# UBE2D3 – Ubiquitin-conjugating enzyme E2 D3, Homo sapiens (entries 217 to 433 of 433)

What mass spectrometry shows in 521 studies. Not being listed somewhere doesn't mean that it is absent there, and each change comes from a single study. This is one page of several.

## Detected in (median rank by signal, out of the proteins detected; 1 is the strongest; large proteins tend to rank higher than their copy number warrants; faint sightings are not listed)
- RPMI 8226 cells | rank 1700 of 4900 (1 study)
- THP-1 cells (Homo sapiens with Mycobacterium marinum) | rank 1300 of 3100 (1 study)
- iPSC-derived microglia | rank 2000 of 6700 (2 studies, 880 to 3100)
- colon mucosa | rank 1600 of 4200 (1 study)
- WI-38 cells | rank 1200 of 2500 (1 study)
- SUP-T1 cells | rank 1300 of 3100 (1 study)
- CD34+ hematopoietic stem/progenitor cells | rank 2000 of 7000 (1 study)
- SK-HEP-1 cells | rank 1500 of 3600 (1 study)
- pancreatic islets | rank 1800 of 5800 (2 studies, 620 to 3000)
- tumor-associated macrophages | rank 1600 of 4700 (2 studies, 1200 to 2100)
- brainstem organoids | rank 1300 of 3000 (1 study)
- regulatory T cells | rank 1400 of 3100 (1 study)
- lung | rank 1700 of 4700 (3 studies, 930 to 5300)
- COR-L24 cells | rank 2300 of 8500 (1 study)
- breast tumor | rank 1700 of 4700 (4 studies, 990 to 2700)
- CD3+ T cells | rank 1400 of 3100 (1 study)
- SUM159PT cells | rank 1900 of 6000 (4 studies, 280 to 4800)
- WM-266-4 cells | rank 1300 of 2500 (1 study)
- NBL-S cells | rank 1600 of 3900 (1 study)
- pancreatic tumor | rank 2200 of 7600 (1 study)
- blood neutrophils | rank 1600 of 4100 (2 studies, 1200 to 2100)
- myoblasts (Homo sapiens with Zika virus) | rank 1500 of 3300 (1 study)
- naive B cells | rank 1100 of 1800 (1 study)
- thoracic aorta | rank 2100 of 6800 (1 study)
- myoblasts | rank 1500 of 3400 (1 study)
- Caki-2 cells | rank 1500 of 3300 (1 study)
- HPAF-II cells | rank 1800 of 4900 (1 study)
- Capan-2 cells | rank 1800 of 4900 (1 study)
- meibomian gland carcinoma cells | rank 1600 of 3800 (1 study)
- foreskin fibroblasts | rank 1800 of 4800 (1 study)
- KMS-34 cells | rank 1800 of 4700 (1 study)
- esophagus | rank 1600 of 3400 (3 studies, 1200 to 2600)
- B cells | rank 1300 of 2400 (2 studies, 1100 to 1600)
- spleen | rank 1500 of 3200 (1 study)
- colon | rank 1800 of 4300 (3 studies, 590 to 1900)
- conventional CD4+ T cells | rank 1500 of 3000 (1 study)
- SK-N-BE(2) cells | rank 2000 of 5600 (1 study)
- Jurkat cells | rank 1700 of 3900 (6 studies, 1000 to 2900)
- thyroid | rank 1300 of 2200 (1 study)
- SCC-25 cells | rank 1600 of 3300 (1 study)
- placental villi (Homo sapiens with Zika virus) | rank 1600 of 3200 (1 study)
- SW480 cells | rank 2400 of 7200 (4 studies, 340 to 2900)
- UPMM3 cells | rank 1600 of 3200 (1 study)
- placental villi | rank 1600 of 3200 (1 study)
- UPMM2 cells | rank 1500 of 3000 (1 study)
- bone marrow plasma cells | rank 2000 of 4900 (2 studies, 940 to 3000)
- tumor | rank 2300 of 6200 (1 study)
- C3A cells | rank 1700 of 3400 (1 study)
- VL-17A cells | rank 2300 of 6100 (1 study)
- ERα-CALUX cells | rank 2000 of 4700 (1 study)
- mammary xenograft tumor (Homo sapiens with Mus musculus) | rank 2600 of 8100 (1 study)
- keratinocytes | rank 1900 of 4200 (3 studies, 1000 to 2100)
- neutrophils | rank 1500 of 2500 (1 study)
- HK-2 cells | rank 2000 of 4600 (2 studies, 1600 to 2400)
- melanoma tumor | rank 1500 of 2700 (1 study)
- embryoid bodies | rank 2100 of 4700 (1 study)
- left atrium | rank 2200 of 5300 (1 study)
- A549 cells (Homo sapiens with Influenza A virus) | rank 2500 of 6800 (2 studies, 2000 to 3000)
- adrenal gland | rank 2500 of 6900 (2 studies, 1800 to 3200)
- BT-474 cells | rank 2600 of 7300 (2 studies, 2000 to 3200)
- left ventricle | rank 2200 of 5000 (1 study)
- HaCaT cells | rank 2300 of 5800 (5 studies, 470 to 3400)
- MCF7-TR cells | rank 1700 of 3100 (1 study)
- ACH-3P cells | rank 1600 of 2600 (1 study)
- sonicate fluid | rank 1600 of 2700 (1 study)
- synovial fibroblasts | rank 1400 of 2200 (1 study)
- AML cells | rank 2400 of 5700 (1 study)
- breast | rank 2600 of 6600 (2 studies, 1700 to 3500)
- intestine | rank 1600 of 2600 (1 study)
- H1792 cells | rank 1800 of 2900 (1 study)
- embryonic stem cells | rank 2900 of 8000 (4 studies, 1700 to 3400)
- NCI-H1975 cells | rank 1800 of 3000 (1 study)
- kidney | rank 1700 of 2500 (1 study)
- SU.86.86 cells | rank 3000 of 7900 (1 study)
- peripheral blood mononuclear cells | rank 2200 of 4300 (2 studies, 1000 to 3400)
- BEAS-2B cells | rank 1700 of 2500 (1 study)
- A673 cells | rank 2600 of 5900 (2 studies, 2200 to 3000)
- Ishikawa cells | rank 2800 of 6800 (1 study)
- MD55A3 cells | rank 3000 of 7700 (1 study)
- pericytes (Homo sapiens with Human immunodeficiency virus 1 with Severe acute respiratory syndrome coronavirus 2) | rank 2800 of 6500 (1 study)
- brain | rank 2500 of 5100 (2 studies, 1900 to 3000)
- SNU-C5 cells (Homo sapiens with Escherichia coli) | rank 3300 of 9100 (1 study)
- cortical organoids | rank 2200 of 4100 (2 studies)
- anus | rank 1700 of 2600 (1 study)
- 3D bone model | rank 2000 of 3300 (1 study)
- T-ALL cells | rank 3000 of 7500 (1 study)
- kidney cortex | rank 2700 of 6200 (1 study)
- pericytes (Homo sapiens with Severe acute respiratory syndrome coronavirus 2) | rank 2800 of 6500 (1 study)
- HaCaT cells (Homo sapiens with Human alphaherpesvirus 1) | rank 2700 of 5800 (1 study)
- SNU-C5 cells | rank 3200 of 8000 (1 study)
- Ewing sarcoma xenograft tumors (Homo sapiens with Mus musculus) | rank 2700 of 5600 (1 study)
- bone marrow mesenchymal stem cells | rank 2300 of 4000 (3 studies, 680 to 3700)
- HSC-6 cells | rank 2100 of 3200 (1 study)
- mesangial cells | rank 3100 of 6800 (1 study)
- mesenchymal stem cells | rank 3200 of 7200 (2 studies, 1800 to 4500)
- Hs 578T cells | rank 2800 of 5600 (2 studies, 2600 to 3100)
- BE(2)-C cells | rank 2200 of 3500 (1 study)
- endothelial cells | rank 2500 of 4300 (1 study)
- SNU-387 cells | rank 3000 of 6300 (2 studies, 880 to 5200)
- iPSC-derived retinal pigment epithelium | rank 3300 of 7600 (1 study)
- skin fibroblasts | rank 3300 of 7300 (2 studies, 2700 to 3900)
- luminal progenitor cells | rank 3000 of 5800 (1 study)
- iPSC-derived astrocytes | rank 3200 of 6800 (2 studies, 2600 to 3800)
- pericytes | rank 3200 of 6500 (1 study)
- placenta barrier model | rank 3300 of 7000 (1 study)
- cervical squamous cell carcinoma cells | rank 3100 of 6300 (1 study)
- HL-60 cells | rank 2400 of 3600 (2 studies, 1100 to 3800)
- right atrium | rank 3000 of 5200 (2 studies, 2700 to 3400)
- T2 cells | rank 2900 of 4700 (1 study)
- craniopharyngioma | rank 3100 of 5300 (1 study)
- BT-549 cells | rank 3000 of 4800 (3 studies, 560 to 4100)
- astrocytes (Homo sapiens with Severe acute respiratory syndrome coronavirus 2) | rank 3300 of 5600 (1 study)
- giant cell tumor of bone cells | rank 3800 of 7000 (1 study)
- ovarian carcinoma | rank 3000 of 4400 (1 study)
- fibroblasts (Homo sapiens with human cytomegalovirus) | rank 3800 of 6600 (1 study)
- A549-hACE2 cells | rank 3900 of 6700 (1 study)
- A549-hACE2 cells (Homo sapiens with Severe acute respiratory syndrome coronavirus 2) | rank 3900 of 6700 (1 study)
- HFFF2 cells (Homo sapiens with Human betaherpesvirus 5) | rank 4000 of 6800 (1 study)
- MOLT-4 cells | rank 3500 of 5000 (1 study)
- osteosarcoma cells | rank 4100 of 7100 (1 study)
- astrocytes (Homo sapiens with Human immunodeficiency virus 1 with Severe acute respiratory syndrome coronavirus 2) | rank 3700 of 5600 (1 study)
- MDA-MB-468 cells | rank 4100 of 6700 (1 study)
- astrocytes | rank 3700 of 5600 (1 study)
- HFFF2 cells | rank 4200 of 6700 (1 study)
- KYSE-270 cells | rank 4700 of 8300 (1 study)
- metastatic pancreatic ductal adenocarcinoma tumor | rank 4300 of 7000 (1 study)
- cancer cell lines | rank 4400 of 7300 (1 study)
- osteoblasts | rank 4500 of 7100 (1 study)
- LM2 cells | rank 4600 of 7100 (1 study)
- NCI-H1568 cells | rank 4600 of 7200 (1 study)
- BJ-5ta cells | rank 4400 of 6400 (1 study)
- synovial membrane | rank 4600 of 7000 (1 study)
- urothelial cells | rank 4900 of 7500 (1 study)
- renal proximal tubular epithelial cells (Homo sapiens with BK polyomavirus) | rank 4900 of 7500 (1 study)
- urothelial cells (Homo sapiens with BK polyomavirus) | rank 4900 of 7500 (1 study)
- renal proximal tubular epithelial cells | rank 5200 of 7500 (1 study)

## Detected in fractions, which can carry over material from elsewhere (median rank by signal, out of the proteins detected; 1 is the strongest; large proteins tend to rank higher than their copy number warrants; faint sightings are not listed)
- IMR-90 cells, insoluble fraction | rank 39 of 7300 (1 study)
- IMR-90 cells, soluble fraction | rank 120 of 7100 (1 study)
- T128 cells, cell surface | rank 140 of 2800 (1 study)
- HEK293F cells, cytosol | rank 150 of 2900 (1 study)
- SW480 cells, culture medium | rank 240 of 5100 (1 study)
- HEK293F cells, cytoplasm | rank 280 of 5700 (1 study)
- neuroblastoma xenograft, plasma membrane | rank 390 of 4300 (1 study)
- HEK293F cells, microsomes | rank 370 of 3500 (1 study)
- HEK293F cells, sucrose cushion pellet | rank 290 of 2000 (1 study)
- foreskin fibroblasts, cytoplasm | rank 500 of 5900 (1 study)
- dental pulp stem cells, culture medium | rank 320 of 2300 (1 study)
- BLaER1 cells, chromatin | rank 550 of 4800 (1 study)
- THP-1 macrophages, lipid droplets | rank 350 of 1600 (1 study)
- ARPE-19 cells, extracellular vesicles | rank 390 of 1700 (1 study)
- bone marrow mesenchymal stromal cells, culture medium | rank 410 of 1900 (1 study)
- HEK293 cells, culture medium | rank 490 of 2500 (1 study)
- JEG-3 cells, extracellular vesicles (Homo sapiens with Zika virus) | rank 430 of 1600 (1 study)
- engineered vascular tissue, ECM-enriched extract (guanidine) | rank 1000 of 7800 (1 study)
- apoptotic bodies, extracellular vesicles | rank 550 of 2200 (1 study)
- engineered vascular tissue, soluble extract | rank 1100 of 8100 (1 study)
- HEK293F cells, nucleus | rank 900 of 5100 (1 study)
- HCT116 cells, cytoplasm | rank 780 of 3200 (1 study)
- DOK cells, migrasomes | rank 660 of 2300 (1 study)
- HCT116 cells, culture medium | rank 670 of 2400 (1 study)
- COLO 205 cells, culture medium | rank 660 of 2200 (1 study)
- fetal cortex cerebroids, insoluble extracellular matrix fraction | rank 710 of 2500 (1 study)
- MCF7 cells, extracellular vesicles | rank 730 of 2600 (1 study)
- PC-3 cells, extracellular vesicles | rank 1000 of 3600 (1 study)
- NCCIT cells, membranes | rank 1000 of 3400 (1 study)
- HEK293T cells, extracellular vesicles | rank 1100 of 4200 (1 study)

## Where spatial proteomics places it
- dense cytosol (UniProt gives cell membrane and endosome membrane) | MRC-5 cells, fibroblasts
- cytoplasm (UniProt gives cell membrane and endosome membrane) | MRC-5 cells, fibroblasts

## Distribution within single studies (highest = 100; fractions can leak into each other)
- TT cells 100, COR-L24 cells 60, SU.86.86 cells 37, KYSE-270 cells 11
- PH5CH-LTm cells 100, PH5CM-LTb1 cells 99, PH5CH cells 74, SNU-182 cells 71, down to HepG2 cells 18

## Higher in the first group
- NS1 G184R vs NS1 G184 virus (dsRNA-binding mutant, F103/M106 background) — human A549 cells — 1.5× (n=6)
- term vs second trimester gestation — extracellular vesicles isolated from human amniotic fluid — 5× (n=6)
- rosiglitazone vs solvent control — adipocytes differentiated in culture from stromal vascular fraction cells of human subcutaneous adipose tissue — 2× (n=7)
- elesclomol with CuCl2 vs vehicle (DMSO) — human HT-1080 fibrosarcoma cells — 1.5× (n=3)
- radioresistant OE33R vs parental radiosensitive OE33P — human OE33 oesophageal adenocarcinoma cells — 2.2× (n=4)
- 10 µM TBBPS vs DMSO (4 days) — in vitro differentiated human SGBS adipocytes — 1.5× (n=4)
- 7 days after wounding vs 1 day after wounding — full-thickness skin biopsies from leg wounds of healthy older adults — 1.4× (n=14)

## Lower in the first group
- 22Rv1 prostate cancer cells vs benign RWPE-1 cells, both in MEM — human 22Rv1 prostate cancer cells vs human RWPE-1 benign prostate epithelial cells — 1.6× (n=3)
- doxycycline-induced EWSR1-ERG knockdown vs untreated — human CHLA-25 Ewing sarcoma cells with doxycycline-inducible EWSR1-ERG shRNA — 1.9× (n=3)
- doxycycline-induced EWSR1-ERG knockdown vs untreated — human EW-3 Ewing sarcoma cells with doxycycline-inducible EWSR1-ERG shRNA — 1.8× (n=3)
- MRPS27 knockout vs wild type — human HEK293 cells — 2.2× (n=4)
- simvastatin (25 µM, 48 h) vs vehicle control — human HepG2 cells — quantified only in control (n=3, technical repeats)
- MG132 (from 2 h after infection) vs no MG132, in vaccinia virus infection at 12 h — human HFFF-TERT fibroblasts — 1.4× (n=3)
- 50 µM mitragynine (24 h) vs DMSO vehicle — human HT-29 colorectal adenocarcinoma cells — 1.8× (n=5)
- Ngn2-induced neurons (18 days) vs hiPSCs — human hiPSC-derived Ngn2-induced neurons vs human hiPSCs — 3.9× (n=2)
- day 4 vs day 0 of neuronal differentiation — H9 human embryonic stem cells differentiating into induced neurons by NGN2 induction — 1.3× (n=2)
- day 6 vs day 0 of neuronal differentiation — H9 human embryonic stem cells differentiating into induced neurons by NGN2 induction — 1.4× (n=2)
- day 8 vs day 0 of neuronal differentiation — H9 human embryonic stem cells differentiating into induced neurons by NGN2 induction — 1.4× (n=2)
- day 12 vs day 0 of neuronal differentiation — H9 human embryonic stem cells differentiating into induced neurons by NGN2 induction — 1.3× (n=2)
- day 7 of differentiation vs day 0 iPSCs — human Ff-I01 iPSCs differentiated into hepatocyte-like cells in 2D culture — 1.9× (n=3)
- day 9 of differentiation vs day 0 iPSCs — human Ff-I01 iPSCs differentiated into hepatocyte-like cells in 2D culture — 2× (n=3)
- day 11 of differentiation vs day 0 iPSCs — human Ff-I01 iPSCs differentiated into hepatocyte-like cells in 2D culture — 2.7× (n=3)
- day 13 of differentiation vs day 0 iPSCs — human Ff-I01 iPSCs differentiated into hepatocyte-like cells in 2D culture — 3× (n=3); this study has 2 more such comparisons
- apical-out suspension culture vs Matrigel culture, both in differentiation medium for 6 days — human jejunal enteroids derived from adult stem cells — 1.6× (n=4)
- PMA vs untreated, in SNORD91A-inactivated cells — human K562 cells with SNORD91A gene inactivated — 1.5× (n=4)
- 100 nM CG-428 (2 h) vs DMSO — human KM-12 colorectal cancer cells — 2.5× (n=3)
- co-culture with neural progenitor cells vs spheroids alone — human MCF-7 breast cancer cells FACS-sorted from 3D spheroids — 1.3× (n=4)
- palbociclib (7 days) vs DMSO, in serum-containing medium — human MDA-MB-231 breast cancer cells — 1.8× (n=2)
- palbociclib (7 days) vs DMSO, serum-free medium for the last 24 h — human MDA-MB-231 breast cancer cells — 1.4× (n=3)
- 500 nM brequinar (7 days) vs DMSO — human PaTu-8902 pancreatic cancer cells — 1.4× (n=3)
- day 8 vs day 0 of neuronal induction, 2D culture — human ReNcell neural stem cells differentiated into neurons — 1.6× (n=2)
- day 18 vs day 0 of neuronal induction, 2D culture — human ReNcell neural stem cells differentiated into neurons — 2× (n=2)
- day 18 vs day 0 of neuronal induction, 3D culture — human ReNcell neural stem cells differentiated into neurons — 1.5× (n=2)

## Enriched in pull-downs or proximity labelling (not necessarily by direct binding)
- RNA4.9 sense probe vs antisense probe — lncRNA RAP-MS pull-downs from human foreskin fibroblasts lytically infected with HCMV Toledo — quantified only in RNA4.9 sense (n=2)
- BirA-TRIM2 wild type vs BirA alone, both with proteasome inhibitor — streptavidin pull-downs of biotinylated AviTag-ubiquitin from human HEK293T cells co-expressing HA-BirA fusions — 2× (n=4)
- surface-biotinylated capture vs control capture, hypoxia — streptavidin pull-downs from patient-derived glioblastoma culture U3017MG — quantified only in Surface hypoxia (n=3)
- probe PP-2 vs parent compound without probe — biotin-neutravidin enrichments of photo-crosslinked, clicked proteins from human SJSA-1 osteosarcoma cells — 2.2× (n=4)
- RNF4-TULIP2 pull-down vs RNF4-TULIP2-ΔGG pull-down — Ni-NTA pull-downs of RNF4-TULIP2 constructs from human U2OS cells — quantified only in RNF4-TULIP2 (n=2)

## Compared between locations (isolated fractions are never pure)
- isolated cerebral vessels vs bulk cortical tissue — cortical brain tissue of healthy adult humans — 7.4× lower (n=4)
- cultured fibroblasts vs cultured keratinocytes — Homo sapiens — 2.9× higher (n=5)
- nuclear fraction vs cytoplasmic fraction — Homo sapiens HEK293F cells — 3.1× lower (n=4)
- HepG2 cells vs PH5CH hepatocytes — Homo sapiens — 4× lower (n=3)
- nucleus vs whole cell input — human neural stem cells — 1.9× lower (n=4)
- RKO cells vs iPSCs — Homo sapiens — 2.6× lower (n=3)
- SCC-25 cells vs HSC-6 cells — Homo sapiens — 1.9× higher (n=3)
- type II vs type I fibers, before training — Homo sapiens skeletal muscle — 2× lower (n=12)

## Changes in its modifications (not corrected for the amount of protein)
- S83 phosphorylation (P61077): 10% serum (10 min) vs untreated — human ML-1 cells — 2.7× lower (n=4)